Proteome of laser-microdissected NF200-positive large-diameter sensory neurons from mouse dorsal root ganglion sections (1 to 375 of 6013)

Large-diameter sensory neurons, which include touch-sensitive mechanoreceptors and proprioceptors, were identified in mouse dorsal root ganglion sections by staining for the heavy neurofilament NF200. Many cell bodies were cut out by laser microdissection, pooled and analysed by label-free data-independent mass spectrometry. This gives a deep protein inventory of this neuron class directly from tissue, without culturing.

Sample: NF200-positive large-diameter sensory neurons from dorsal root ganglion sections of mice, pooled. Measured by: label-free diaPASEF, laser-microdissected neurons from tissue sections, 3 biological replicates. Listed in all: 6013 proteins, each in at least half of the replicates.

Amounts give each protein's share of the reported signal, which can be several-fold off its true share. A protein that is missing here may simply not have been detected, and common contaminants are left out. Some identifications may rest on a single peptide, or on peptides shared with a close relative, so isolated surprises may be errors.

1. Hspa8, Heat shock cognate 71 kDa protein  1.3%
2. Tubb3, Tubulin beta-3 chain  1%
3. Eef1a2, Elongation factor 1-alpha 2  0.91%
4. Actb, Actin, cytoplasmic 1  0.91%
5. Vim, Vimentin  0.82%
6. Hsp90ab1, Heat shock protein HSP 90-beta  0.78%
7. Rps27a, Ubiquitin-ribosomal protein eS31 fusion protein  0.73%
8. Nefm, Neurofilament medium polypeptide  0.62%
9. Gapdh, Glyceraldehyde-3-phosphate dehydrogenase  0.62%
10. Nefl, Neurofilament light polypeptide  0.55%
11. Calm1/Calm2/Calm3, Calmodulin-1  0.53%
12. Atp5f1b, ATP synthase F(1) complex catalytic subunit beta, mitochondrial  0.52%
13. Tuba4a, Tubulin alpha-4A chain  0.49%
14. Tubb4b, Tubulin beta-4B chain  0.47%
15. Nefh, Neurofilament heavy polypeptide  0.47%
16. Atp5f1a, ATP synthase F(1) complex subunit alpha, mitochondrial  0.46%
17. Slc25a4, ADP/ATP translocase 1  0.45%
18. Fabp7, Fatty acid-binding protein, brain  0.44%
19. H2ac4/H2ac6/H2ac7/…, Histone H2A type 1-B  0.43%
20. Uchl1, Ubiquitin carboxyl-terminal hydrolase isozyme L1  0.43%
21. Rpl10a, Large ribosomal subunit protein uL1  0.38%
22. Eef2, Elongation factor 2  0.36%
23. Rpl15, Large ribosomal subunit protein eL15  0.34%
24. Rpl6, Large ribosomal subunit protein eL6  0.33%
25. Hnrnpa2b1, Heterogeneous nuclear ribonucleoproteins A2/B1  0.33%
26. Ppia, Peptidyl-prolyl cis-trans isomerase A  0.31%
27. Hsp90b1, Endoplasmin  0.31%
28. H2bc18, Histone H2B type 2-B  0.3%
29. Cox4i1, Cytochrome c oxidase subunit 4 isoform 1, mitochondrial  0.3%
30. Hspa5, Endoplasmic reticulum chaperone BiP  0.29%
31. Rpl23a, Large ribosomal subunit protein uL23  0.28%
32. Rpl13, Large ribosomal subunit protein eL13  0.28%
33. Epdr1, Mammalian ependymin-related protein 1  0.28%
34. Ckmt1, Creatine kinase U-type, mitochondrial  0.27%
35. Ywhag, 14-3-3 protein gamma  0.27%
36. Prph, Peripherin  0.26%
37. Cfl1, Cofilin-1  0.26%
38. Trap1, Heat shock protein 75 kDa, mitochondrial  0.26%
39. Mtco2, Cytochrome c oxidase subunit 2  0.26%
40. Eef1g, Elongation factor 1-gamma  0.25%
41. Mif, Macrophage migration inhibitory factor  0.25%
42. Aco2, Aconitate hydratase, mitochondrial  0.24%
43. Rpl27a, Large ribosomal subunit protein uL15  0.24%
44. Pdia3, Protein disulfide-isomerase A3  0.23%
45. Pygb, Glycogen phosphorylase, brain form  0.23%
46. Mdh1, Malate dehydrogenase, cytoplasmic  0.23%
47. Rps8, Small ribosomal subunit protein eS8  0.23%
48. Aldoa, Fructose-bisphosphate aldolase A  0.23%
49. Tubb2a, Tubulin beta-2A chain  0.22%
50. Rps3, Small ribosomal subunit protein uS3  0.21%
51. Eno1, Alpha-enolase  0.21%
52. Dlat, Dihydrolipoyllysine-residue acetyltransferase component of pyruvate dehydrogenase complex, mitochondrial  0.21%
53. Prdx1, Peroxiredoxin-1  0.2%
54. Cs, Citrate synthase, mitochondrial  0.2%
55. Uqcrc1, Cytochrome b-c1 complex subunit 1, mitochondrial  0.2%
56. Rps4x, Small ribosomal subunit protein eS4  0.2%
57. Rpl19, Large ribosomal subunit protein eL19  0.2%
58. Ogdh, 2-oxoglutarate dehydrogenase complex component E1  0.19%
59. Pdha1, Pyruvate dehydrogenase E1 component subunit alpha, somatic form, mitochondrial  0.19%
60. Vcp, Transitional endoplasmic reticulum ATPase  0.19%
61. Atp1b1, Sodium/potassium-transporting ATPase subunit beta-1  0.18%
62. Pvalb, Parvalbumin alpha  0.18%
63. Pkm, Pyruvate kinase PKM  0.18%
64. Rps9, Small ribosomal subunit protein uS4  0.18%
65. H1-4, Histone H1.4  0.18%
66. Hsp90aa1, Heat shock protein HSP 90-alpha  0.18%
67. Rpl27, Large ribosomal subunit protein eL27  0.18%
68. Atp5f1c, ATP synthase F(1) complex subunit gamma, mitochondrial  0.18%
69. Got2, Aspartate aminotransferase, mitochondrial  0.17%
70. Cox5b, Cytochrome c oxidase subunit 5B, mitochondrial  0.17%
71. Col1a2, Collagen alpha-2(I) chain  0.17%
72. Ywhab, 14-3-3 protein beta/alpha  0.17%
73. Anxa2, Annexin A2  0.17%
74. Eno2, Gamma-enolase  0.17%
75. Mpz, Myelin protein P0  0.17%
76. Rpl18, Large ribosomal subunit protein eL18  0.17%
77. Vdac2, Non-selective voltage-gated ion channel VDAC2  0.16%
78. Fkbp3, Peptidyl-prolyl cis-trans isomerase FKBP3  0.16%
79. Map1b, Microtubule-associated protein 1B  0.16%
80. Rpl3, Large ribosomal subunit protein uL3  0.16%
81. Rps3a, Small ribosomal subunit protein eS1  0.15%
82. Rps15a, Small ribosomal subunit protein uS8  0.15%
83. Rack1, Small ribosomal subunit protein RACK1  0.15%
84. Rps20, Small ribosomal subunit protein uS10  0.15%
85. Rps27l, Small ribosomal subunit protein eS27-like  0.15%
86. Ckb, Creatine kinase B-type  0.15%
87. Dars1, Aspartate--tRNA ligase, cytoplasmic  0.15%
88. Dync1h1, Cytoplasmic dynein 1 heavy chain 1  0.15%
89. Rps12, Small ribosomal subunit protein eS12  0.15%
90. Fxr2, RNA-binding protein FXR2  0.15%
91. Hspb1, Heat shock protein beta-1  0.15%
92. Immt, MICOS complex subunit Mic60  0.14%
93. Rpl30, Large ribosomal subunit protein eL30  0.14%
94. Gdi1, Rab GDP dissociation inhibitor alpha  0.14%
95. Rpl7a, Large ribosomal subunit protein eL8  0.14%
96. H3-5/H3c1/H3c2/…, Histone H3.3C  0.14%
97. Rpl8, Large ribosomal subunit protein uL2  0.14%
98. Col1a1, Collagen alpha-1(I) chain  0.14%
99. Ldhb, L-lactate dehydrogenase B chain  0.14%
100. Rpsa, Small ribosomal subunit protein uS2  0.14%
101. Rps11, Small ribosomal subunit protein uS17  0.14%
102. Dld, Dihydrolipoyl dehydrogenase, mitochondrial  0.14%
103. Sncg, Gamma-synuclein  0.14%
104. Gsn, Gelsolin  0.13%
105. Hspa9, Stress-70 protein, mitochondrial  0.13%
106. Hnrnpk, Heterogeneous nuclear ribonucleoprotein K  0.13%
107. Mdh2, Malate dehydrogenase, mitochondrial  0.13%
108. Sfpq, Splicing factor, proline- and glutamine-rich  0.13%
109. Hadhb, Trifunctional enzyme subunit beta, mitochondrial  0.13%
110. Psma4, Proteasome subunit alpha type-4  0.13%
111. Pura, Transcriptional activator protein Pur-alpha  0.13%
112. Rps19, Small ribosomal subunit protein eS19  0.13%
113. G3bp2, Ras GTPase-activating protein-binding protein 2  0.13%
114. H4c1, Histone H4  0.13%
115. Dpysl2, Dihydropyrimidinase-related protein 2  0.12%
116. Hnrnpa1, Heterogeneous nuclear ribonucleoprotein A1  0.12%
117. Atp1a1, Sodium/potassium-transporting ATPase subunit alpha-1  0.12%
118. Stip1, Stress-induced-phosphoprotein 1  0.12%
119. Plec, Plectin  0.12%
120. Atp2a2, Sarcoplasmic/endoplasmic reticulum calcium ATPase 2  0.12%
121. Rpl28, Large ribosomal subunit protein eL28  0.12%
122. Hnrnpu, Heterogeneous nuclear ribonucleoprotein U  0.12%
123. Rps18, Small ribosomal subunit protein uS13  0.12%
124. Rpl36, Large ribosomal subunit protein eL36  0.12%
125. Ppib, Peptidyl-prolyl cis-trans isomerase B  0.12%
126. Anxa5, Annexin A5  0.12%
127. Vapb, Vesicle-associated membrane protein-associated protein B  0.12%
128. Prdx4, Peroxiredoxin-4  0.12%
129. Fbxo2, F-box only protein 2  0.12%
130. Prdx5, Peroxiredoxin-5, mitochondrial  0.12%
131. Prdx3, Thioredoxin-dependent peroxide reductase, mitochondrial  0.12%
132. Ca3, Carbonic anhydrase 3  0.12%
133. Tppp3, Tubulin polymerization-promoting protein family member 3  0.12%
134. Farsb, Phenylalanine--tRNA ligase beta subunit  0.11%
135. Stxbp1, Syntaxin-binding protein 1  0.11%
136. Hadha, Trifunctional enzyme subunit alpha, mitochondrial  0.11%
137. Serpinb6, Serpin B6  0.11%
138. Rps2, Small ribosomal subunit protein uS5  0.11%
139. Prdx2, Peroxiredoxin-2  0.11%
140. Cltc, Clathrin heavy chain 1  0.11%
141. Cox5a, Cytochrome c oxidase subunit 5A, mitochondrial  0.11%
142. Avil, Advillin  0.11%
143. Rpl23, Large ribosomal subunit protein uL14  0.11%
144. Pcbp3, Poly(rC)-binding protein 3  0.11%
145. Psap, Prosaposin  0.11%
146. Idh3a, Isocitrate dehydrogenase [NAD] subunit alpha, mitochondrial  0.11%
147. Slc25a3, Solute carrier family 25 member 3  0.11%
148. Cct3, T-complex protein 1 subunit gamma  0.11%
149. Ldha, L-lactate dehydrogenase A chain  0.11%
150. Rac1, Ras-related C3 botulinum toxin substrate 1  0.11%
151. Rpl31, Large ribosomal subunit protein eL31  0.11%
152. Etfb, Electron transfer flavoprotein subunit beta  0.11%
153. Rps6, Small ribosomal subunit protein eS6  0.1%
154. Mapk3, Mitogen-activated protein kinase 3  0.1%
155. Gpi, Glucose-6-phosphate isomerase  0.1%
156. Rps16, Small ribosomal subunit protein uS9  0.1%
157. Rpl26, Large ribosomal subunit protein uL24  0.1%
158. Rpl12, Large ribosomal subunit protein uL11  0.1%
159. Atp5f1e, ATP synthase F(1) complex subunit epsilon, mitochondrial  0.1%
160. Cplx1, Complexin-1  0.1%
161. Rpl35a, Large ribosomal subunit protein eL33  0.1%
162. Mbnl1, Muscleblind-like protein 1  0.1%
163. Ctsb, Cathepsin B  0.1%
164. Nme2, Nucleoside diphosphate kinase B  0.1%
165. Calr, Calreticulin  0.1%
166. Cct6a, T-complex protein 1 subunit zeta  0.1%
167. Hnrnpa3, Heterogeneous nuclear ribonucleoprotein A3  0.1%
168. Elavl4, ELAV-like protein 4  0.1%
169. Col28a1, Collagen alpha-1(XXVIII) chain  0.099%
170. Eif4a2, Eukaryotic initiation factor 4A-II  0.099%
171. Mapre3, Microtubule-associated protein RP/EB family member 3  0.099%
172. Lrrc59, Leucine-rich repeat-containing protein 59  0.098%
173. Aldh2, Aldehyde dehydrogenase, mitochondrial  0.097%
174. Eprs1, Bifunctional glutamate/proline--tRNA ligase  0.096%
175. Vars1, Valine--tRNA ligase  0.096%
176. Atp6v1b2, V-type proton ATPase subunit B, brain isoform  0.096%
177. Dpysl3, Dihydropyrimidinase-related protein 3  0.095%
178. Mlec, Malectin  0.095%
179. Pdhb, Pyruvate dehydrogenase E1 component subunit beta, mitochondrial  0.095%
180. Rpl9, Large ribosomal subunit protein uL6  0.095%
181. Tkt, Transketolase  0.094%
182. Pcp4, Calmodulin regulator protein PCP4  0.094%
183. Rpl17, Large ribosomal subunit protein uL22  0.093%
184. Rpl34, Large ribosomal subunit protein eL34  0.093%
185. Pfn1, Profilin-1  0.093%
186. Rpl4, Large ribosomal subunit protein uL4  0.092%
187. Ywhaz, 14-3-3 protein zeta/delta  0.092%
188. Anxa6, Annexin A6  0.092%
189. Atp5pd, ATP synthase peripheral stalk subunit d, mitochondrial  0.092%
190. Dnm1, Dynamin-1  0.092%
191. Cct2, T-complex protein 1 subunit beta  0.091%
192. Rufy3, Protein RUFY3  0.091%
193. Srsf1, Serine/arginine-rich splicing factor 1  0.091%
194. Nipsnap1, Protein NipSnap homolog 1  0.091%
195. Tpm1, Tropomyosin alpha-1 chain  0.091%
196. Dbi, Acyl-CoA-binding protein  0.09%
197. Hmgcs1, Hydroxymethylglutaryl-CoA synthase, cytoplasmic  0.09%
198. Cyb5r3, NADH-cytochrome b5 reductase 3  0.089%
199. Etfa, Electron transfer flavoprotein subunit alpha, mitochondrial  0.089%
200. Rplp2, Large ribosomal subunit protein P2  0.089%
201. Canx, Calnexin  0.088%
202. Ctsd, Cathepsin D  0.088%
203. Tufm, Elongation factor Tu, mitochondrial  0.088%
204. Pabpc1, Polyadenylate-binding protein 1  0.087%
205. Fasn, Fatty acid synthase  0.087%
206. Dlst, Dihydrolipoyllysine-residue succinyltransferase component of 2-oxoglutarate dehydrogenase complex, mitochondrial  0.087%
207. Nmt1, Glycylpeptide N-tetradecanoyltransferase 1  0.087%
208. Uba1, Ubiquitin-like modifier-activating enzyme 1  0.087%
209. Hnrnph1, Heterogeneous nuclear ribonucleoprotein H  0.087%
210. Rpl14, Large ribosomal subunit protein eL14  0.087%
211. Hspd1, 60 kDa heat shock protein, mitochondrial  0.086%
212. Ddx3x, ATP-dependent RNA helicase DDX3X  0.086%
213. Nacad, NAC-alpha domain-containing protein 1  0.086%
214. Rps25, Small ribosomal subunit protein eS25  0.086%
215. Pdia6, Protein disulfide-isomerase A6  0.086%
216. Rps21, Small ribosomal subunit protein eS21  0.086%
217. Atp5pf, ATP synthase peripheral stalk subunit F6, mitochondrial  0.086%
218. Myl6, Myosin light polypeptide 6  0.085%
219. Txn, Thioredoxin  0.085%
220. Tagln3, Transgelin-3  0.084%
221. Hk1, Hexokinase-1  0.084%
222. Atp5pb, ATP synthase peripheral stalk subunit b, mitochondrial  0.084%
223. Ncl, Nucleolin  0.084%
224. Got1, Aspartate aminotransferase, cytoplasmic  0.084%
225. Cct4, T-complex protein 1 subunit delta  0.084%
226. Btf3l4, Transcription factor BTF3 homolog 4  0.083%
227. Vdac1, Non-selective voltage-gated ion channel VDAC1  0.083%
228. Syncrip, Heterogeneous nuclear ribonucleoprotein Q  0.083%
229. Cyc1, Cytochrome c1, heme protein, mitochondrial  0.082%
230. Nsf, Vesicle-fusing ATPase  0.082%
231. Rpl35, Large ribosomal subunit protein uL29  0.082%
232. Acaa2, 3-ketoacyl-CoA thiolase, mitochondrial  0.082%
233. Dstn, Destrin  0.082%
234. Arhgdia, Rho GDP-dissociation inhibitor 1  0.082%
235. Ndufs1, NADH-ubiquinone oxidoreductase 75 kDa subunit, mitochondrial  0.081%
236. Sdha, Succinate dehydrogenase [ubiquinone] flavoprotein subunit, mitochondrial  0.08%
237. Hdlbp, Vigilin  0.08%
238. S100a6, Protein S100-A6  0.08%
239. Eef1d, Elongation factor 1-delta  0.079%
240. Srsf7, Serine/arginine-rich splicing factor 7  0.079%
241. Rps13, Small ribosomal subunit protein uS15  0.079%
242. Sfxn3, Sideroflexin-3  0.079%
243. Tubb4a, Tubulin beta-4A chain  0.078%
244. Snrpg, Small nuclear ribonucleoprotein G  0.078%
245. Mapk15, Mitogen-activated protein kinase 15  0.078%
246. Pfn2, Profilin-2  0.078%
247. Rtn4, Reticulon-4  0.077%
248. Park7, Parkinson disease protein 7 homolog  0.077%
249. Rpl7, Large ribosomal subunit protein uL30  0.077%
250. Lmna, Prelamin-A/C  0.077%
251. Ywhah, 14-3-3 protein eta  0.077%
252. Copb2, Coatomer subunit beta'  0.076%
253. Nup85, Nuclear pore complex protein Nup85  0.076%
254. Cct8, T-complex protein 1 subunit theta  0.076%
255. Habp4, Intracellular hyaluronan-binding protein 4  0.076%
256. Rplp0, Large ribosomal subunit protein uL10  0.076%
257. Uqcrc2, Cytochrome b-c1 complex subunit 2, mitochondrial  0.075%
258. Naca, Nascent polypeptide-associated complex subunit alpha, muscle-specific form  0.074%
259. Dbn1, Drebrin  0.074%
260. Ptges3, Prostaglandin E synthase 3  0.074%
261. Tmed9, Transmembrane emp24 domain-containing protein 9  0.074%
262. Atp5me, ATP synthase F(0) complex subunit e, mitochondrial  0.073%
263. Ddost, Dolichyl-diphosphooligosaccharide--protein glycosyltransferase 48 kDa subunit  0.073%
264. Ganab, Neutral alpha-glucosidase AB  0.073%
265. Gls, Glutaminase kidney isoform, mitochondrial  0.073%
266. Glul, Glutamine synthetase  0.073%
267. Slc25a5, ADP/ATP translocase 2  0.072%
268. Hspe1, 10 kDa heat shock protein, mitochondrial  0.072%
269. Acadl, Long-chain specific acyl-CoA dehydrogenase, mitochondrial  0.072%
270. Lamc1, Laminin subunit gamma-1  0.072%
271. Tubb5, Tubulin beta-5 chain  0.071%
272. Atp5mf, ATP synthase F(0) complex subunit f, mitochondrial  0.071%
273. Dctn2, Dynactin subunit 2  0.07%
274. Auh, Methylglutaconyl-CoA hydratase, mitochondrial  0.069%
275. Has1, Hyaluronan synthase 1  0.069%
276. Tuba1a, Tubulin alpha-1A chain  0.069%
277. Abhd12, Lysophosphatidylserine lipase ABHD12  0.069%
278. Rab11b, Ras-related protein Rab-11B  0.068%
279. Aldoc, Fructose-bisphosphate aldolase C  0.068%
280. Rps10, Small ribosomal subunit protein eS10  0.068%
281. Col6a1, Collagen alpha-1(VI) chain  0.067%
282. Psma1, Proteasome subunit alpha type-1  0.067%
283. Srsf2, Serine/arginine-rich splicing factor 2  0.067%
284. Macroh2a1, Core histone macro-H2A.1  0.067%
285. Eef1a1, Elongation factor 1-alpha 1  0.067%
286. Cox6b1, Cytochrome c oxidase subunit 6B1  0.067%
287. Elavl2, ELAV-like protein 2  0.067%
288. Rpl5, Large ribosomal subunit protein uL18  0.066%
289. Rpn1, Dolichyl-diphosphooligosaccharide--protein glycosyltransferase subunit 1  0.066%
290. Skp1, S-phase kinase-associated protein 1  0.066%
291. Rps5, Small ribosomal subunit protein uS7  0.066%
292. Tmx3, Protein disulfide-isomerase TMX3  0.066%
293. Dync1li1, Cytoplasmic dynein 1 light intermediate chain 1  0.065%
294. Sptbn1, Spectrin beta chain, non-erythrocytic 1  0.065%
295. Map1a, Microtubule-associated protein 1A  0.065%
296. Nucb1, Nucleobindin-1  0.065%
297. Caprin1, Caprin-1  0.065%
298. Snd1, Staphylococcal nuclease domain-containing protein 1  0.065%
299. Pfkp, ATP-dependent 6-phosphofructokinase, platelet type  0.064%
300. Sptan1, Spectrin alpha chain, non-erythrocytic 1  0.064%
301. Tardbp, TAR DNA-binding protein 43  0.064%
302. Sdhb, Succinate dehydrogenase [ubiquinone] iron-sulfur subunit, mitochondrial  0.064%
303. Mars1, Methionine--tRNA ligase, cytoplasmic  0.064%
304. Atp5po, ATP synthase peripheral stalk subunit OSCP, mitochondrial  0.064%
305. Acot7, Cytosolic acyl coenzyme A thioester hydrolase  0.064%
306. Tcp1, T-complex protein 1 subunit alpha  0.064%
307. Rps28, Small ribosomal subunit protein eS28  0.063%
308. Idh1, Isocitrate dehydrogenase [NADP] cytoplasmic  0.063%
309. Stmn1, Stathmin  0.062%
310. Uqcrfs1, Cytochrome b-c1 complex subunit Rieske, mitochondrial  0.062%
311. Glud1, Glutamate dehydrogenase 1, mitochondrial  0.062%
312. Psma3, Proteasome subunit alpha type-3  0.062%
313. Pgk1, Phosphoglycerate kinase 1  0.062%
314. Rbm3, RNA-binding protein 3  0.062%
315. Apoe, Apolipoprotein E  0.062%
316. Atp1a2, Sodium/potassium-transporting ATPase subunit alpha-2  0.062%
317. Acly, ATP-citrate synthase  0.061%
318. Hnrnpl, Heterogeneous nuclear ribonucleoprotein L  0.061%
319. Glg1, Golgi apparatus protein 1  0.061%
320. Idh3g, Isocitrate dehydrogenase [NAD] subunit gamma 1, mitochondrial  0.061%
321. Atp6v1a, V-type proton ATPase catalytic subunit A  0.06%
322. Cat, Catalase  0.06%
323. Ywhaq, 14-3-3 protein theta  0.06%
324. Iars1, Isoleucine--tRNA ligase, cytoplasmic  0.06%
325. Ddx39b, Spliceosome RNA helicase Ddx39b  0.06%
326. Khdrbs1, KH domain-containing, RNA-binding, signal transduction-associated protein 1  0.059%
327. Tm9sf2, Transmembrane 9 superfamily member 2  0.059%
328. Yars1, Tyrosine--tRNA ligase, cytoplasmic  0.059%
329. Dnm1l, Dynamin-1-like protein  0.058%
330. Rpl39, Large ribosomal subunit protein eL39  0.058%
331. Usp5, Ubiquitin carboxyl-terminal hydrolase 5  0.058%
332. Hint1, Adenosine 5'-monophosphoramidase HINT1  0.058%
333. Fabp5, Fatty acid-binding protein 5  0.058%
334. Nptn, Neuroplastin  0.057%
335. Fau, Ubiquitin-like FUBI-ribosomal protein eS30 fusion protein  0.057%
336. Ran, GTP-binding nuclear protein Ran  0.057%
337. Rpl24, Large ribosomal subunit protein eL24  0.057%
338. Eif4h, Eukaryotic translation initiation factor 4H  0.057%
339. Mbnl2, Muscleblind-like protein 2  0.057%
340. Tpi1, Triosephosphate isomerase  0.057%
341. Chchd3, MICOS complex subunit Mic19  0.057%
342. Prdx6, Peroxiredoxin-6  0.056%
343. Fkbp4, Peptidyl-prolyl cis-trans isomerase FKBP4  0.056%
344. Prkcsh, Glucosidase 2 subunit beta  0.056%
345. G3bp1, Ras GTPase-activating protein-binding protein 1  0.056%
346. Eif3c, Eukaryotic translation initiation factor 3 subunit C  0.056%
347. Tollip, Toll-interacting protein  0.056%
348. Sucla2, Succinate--CoA ligase [ADP-forming] subunit beta, mitochondrial  0.056%
349. Rpl18a, Large ribosomal subunit protein eL20  0.056%
350. Fh, Fumarate hydratase, mitochondrial  0.056%
351. Cend1, Cell cycle exit and neuronal differentiation protein 1  0.056%
352. Rpn2, Dolichyl-diphosphooligosaccharide--protein glycosyltransferase subunit 2  0.056%
353. Myef2, Myelin expression factor 2  0.056%
354. Cltb, Clathrin light chain B  0.056%
355. Cnn3, Calponin-3  0.055%
356. Ndufv2, NADH dehydrogenase [ubiquinone] flavoprotein 2, mitochondrial  0.055%
357. Hars1, Histidine--tRNA ligase, cytoplasmic  0.055%
358. Srsf6, Serine/arginine-rich splicing factor 6  0.055%
359. Vwa5a, von Willebrand factor A domain-containing protein 5A  0.055%
360. Ndufs4, NADH dehydrogenase [ubiquinone] iron-sulfur protein 4, mitochondrial  0.055%
361. Psmd11, 26S proteasome non-ATPase regulatory subunit 11  0.055%
362. Rars1, Arginine--tRNA ligase, cytoplasmic  0.055%
363. Cct7, T-complex protein 1 subunit eta  0.055%
364. P4hb, Protein disulfide-isomerase  0.055%
365. H1-2, Histone H1.2  0.054%
366. Capn2, Calpain-2 catalytic subunit  0.054%
367. Gnb1, Guanine nucleotide-binding protein G(I)/G(S)/G(T) subunit beta-1  0.054%
368. Pcbp1, Poly(rC)-binding protein 1  0.054%
369. Phb1, Prohibitin 1  0.054%
370. Fubp1, Far upstream element-binding protein 1  0.054%
371. Ermp1, Endoplasmic reticulum metallopeptidase 1  0.054%
372. Mapre1, Microtubule-associated protein RP/EB family member 1  0.054%
373. Taldo1, Transaldolase  0.054%
374. Actr1a, Alpha-centractin  0.054%
375. Cycs, Cytochrome c, somatic  0.054%

All three neurofilament subunits, neuron-specific beta-III tubulin, peripherin and Uchl1 rank near the top, alongside many mitochondrial respiratory proteins, which fits large, metabolically active neurons rich in neurofilaments. Fabp7 is a marker of the satellite glial cells that wrap each sensory neuron soma, so some glial material is probably captured with the cut-out cells.